Mus musculus Cytochrome P450 2A5 (Cyp2a5)

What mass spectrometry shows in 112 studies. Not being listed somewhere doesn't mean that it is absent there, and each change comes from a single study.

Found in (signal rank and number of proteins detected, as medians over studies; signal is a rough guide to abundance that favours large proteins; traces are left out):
hepatocytes [no. 380 of 3900 (5 studies, 310 to 1200)]
primary hepatocytes [no. 470 of 4900 (2 studies, 460 to 480)]
liver [no. 590 of 4800 (78 studies, middle half 400 to 910)]
alveolar type 2 cells [no. 1500 of 3700 (1 study)]
kidney [no. 1900 of 5800 (15 studies, middle half 1000 to 2800)]
lung [no. 2300 of 7400 (6 studies, 980 to 4400)]
lacrimal gland [no. 1000 of 1500 (1 study)]
alveolar macrophages [no. 2200 of 4000 (1 study)]
kidney tubules [no. 2800 of 6100 (2 studies, 2700 to 2800)]
glomeruli [no. 6600 of 9700 (1 study)]

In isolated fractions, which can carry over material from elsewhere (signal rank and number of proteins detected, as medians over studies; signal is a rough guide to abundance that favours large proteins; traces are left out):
primary hepatocytes, insoluble fraction [no. 63 of 2200 (1 study)]
liver, cytoplasm [no. 170 of 6600 (1 study)]
liver, mitochondria [no. 270 of 2400 (3 studies, 220 to 350)]
lung, extracellular vesicles [no. 310 of 2600 (1 study)]
liver, post-nuclear supernatant [no. 600 of 3800 (1 study)]
blood plasma, extracellular vesicles [no. 410 of 1500 (1 study)]
liver, membranes [no. 770 of 3500 (1 study)]
liver, nucleus [no. 830 of 2800 (1 study)]
liver, nuclear extract [no. 1600 of 6500 (1 study)]

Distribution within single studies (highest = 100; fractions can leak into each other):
liver 100, kidney 19, brain 9
liver 100, kidney 24, brain 10
liver 100, kidney 56, lung 21

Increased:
ischemia-reperfusion injury vs sham, both on control diet — kidney of male mice — 5.6-fold (n=3)
ischemia-reperfusion injury vs sham, both on methionine-deprived diet — kidney of male mice — 1.7-fold (n=3)
hepatocyte-specific HyD-LIR-Venus expression (Alb-Cre) vs HyD-LIR flox/flox control without Cre — livers of 5-week-old HyD-LIR flox/flox mice — 22-fold
CDAHFD vs regular chow — liver of mice — 1.8-fold (n=6)
2% cholesterol vs none, both Coasy ASO on CDAHFD — liver of mice — 1.7-fold (n=6)
CGI-58 ASO vs control ASO, both on CDAHFD — liver of mice fed a choline-deficient, L-amino acid-defined, high-fat diet — 1.8-fold (n=6)
Keap1 knockdown vs wild type — mitochondria-enriched fractions from liver of adult female Skh-1 hairless mice — 3.8-fold (n=3)
4 weeks vs 1 week of age — liver of C57BL/6J mice — 27-fold (n=10)
polypharmacy vs untreated control — liver of aged male C57BL/6J mice — 2.8-fold (n=8)
liver-specific Lonp1 knockout vs wild type — liver of mice — 2.2-fold (n=3)
hepatocyte-specific Atg7 knockout vs control — cytoplasmic fraction of livers from 3-month-old C57BL/6 mice — 11-fold
hepatocyte Atg7 knockout with p62 S351A vs control — cytoplasmic fraction of livers from 3-month-old C57BL/6 mice — 6.7-fold
hepatocyte Atg7 knockout with p62 T352A vs control — cytoplasmic fraction of livers from 3-month-old C57BL/6 mice — 3.6-fold
24 h 2D culture of primary hepatocytes vs whole liver — primary hepatocytes isolated from liver of adult male C57BL/6NTac mice and 2D-cultured vs liver of adult male C57BL/6NTac mice — 3.8-fold (n=8)

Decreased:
DEN-induced tumor vs saline-treated liver — mitochondria isolated from liver of adult C3H/HeJ mice — 10-fold (n=8)
DEN-induced tumor vs nontumor tissue of DEN-treated mice — mitochondria isolated from liver of adult C3H/HeJ mice — 3.5-fold (n=9)
Apc/Smad4 intestinal cancer cachexia vs wild-type littermates, females — liver of C57BL/6N-background mice — 3.1-fold (n=2)
Apc/Smad4 intestinal cancer cachexia vs wild-type littermates, males — liver of C57BL/6N-background mice — 3.8-fold (n=2)
SEKI melanoma xenograft cachexia vs tumour-free controls, females — liver of BALB/c nude mice — 3.4-fold (n=2)
SEKI melanoma xenograft cachexia vs tumour-free controls, males — liver of BALB/c nude mice — 2.2-fold (n=2)
HPRT1 DsiRNA lipid nanoparticles vs no lipid nanoparticles, wild type — liver of mice — 4.5-fold (n=3)
HPRT1 DsiRNA lipid nanoparticles vs no lipid nanoparticles, LDLR knockout — liver of mice — 5.9-fold (n=3)
hepatocyte Tsc1 knockout vs wild type — livers of adult female mice after 24 h fasting — 1.4-fold (n=4)
p62 T352A knock-in vs p62 wild type, both with hepatocyte Atg7 knockout — cytoplasmic fraction of livers from 3-month-old C57BL/6 mice — 4-fold
C26 tumour-bearing cachexia vs PBS control, both vehicle-treated — liver of adult male CD2F1 mice — 7.4-fold (n=4)
long-acting glucagon analogue vs vehicle, chow diet — liver of mice — 1.6-fold (n=4)
high-fat diet vs normal chow diet — liver of mice — 1.5-fold (n=8)

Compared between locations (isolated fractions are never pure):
cTECs vs mTECs — Mus musculus — 4-fold lower (n=3)
kidney vs brain — Mus musculus — 2.3-fold higher (n=2)
kidney vs liver, ZT4 — Mus musculus nuclear extract — 11-fold lower (n=3)
kidney vs liver, ZT7 — Mus musculus nuclear extract — 16-fold lower (n=3)
kidney vs liver, ZT10 — Mus musculus nuclear extract — 14-fold lower (n=3)
liver vs brain — Mus musculus — 11-fold higher (n=2)
liver vs brain — Mus musculus — 9.5-fold higher (n=2)
lung vs kidney — Mus musculus — quantified only in lung (n=3)
lung vs liver — Mus musculus membranes — 5.9-fold lower (n=3)
lung vs liver, ZT10 — Mus musculus nuclear extract — quantified only in Liver ZT10 (n=3)